## Negative-mode polar metabolite changes in human MDA-MB-231 breast cancer cells overexpressing hSPAR

The micropeptide hSPAR is proposed to lower cellular glutamine in breast cancer cells by inhibiting the transporter SLC38A2, thereby dampening mTORC1 signalling. MDA-MB-231 cells were transiently transfected with hSPAR or empty vector for 48 hours, and a small set of acidic polar metabolites was measured in negative ion mode.

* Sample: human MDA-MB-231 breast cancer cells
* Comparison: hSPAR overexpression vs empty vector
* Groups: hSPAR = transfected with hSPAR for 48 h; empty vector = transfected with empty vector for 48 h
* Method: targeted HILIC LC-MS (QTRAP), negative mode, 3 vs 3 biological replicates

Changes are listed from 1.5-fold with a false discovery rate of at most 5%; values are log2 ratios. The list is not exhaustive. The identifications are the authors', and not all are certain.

Of 2 compounds compared, none was higher and 2 lower in “hSPAR” than in “empty vector”.

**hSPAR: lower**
* Succinic acid — -3.2, 3/3 agree, q=6e-05
* Taurine — -1.5, 3/3 agree, q=0.0003

Succinate falls about ninefold; in many cancer cells this TCA-cycle intermediate is supplied largely from glutamine via glutamate and alpha-ketoglutarate, so its decline fits reduced glutamine availability. Taurine also decreases. Very few compounds were quantified in this panel.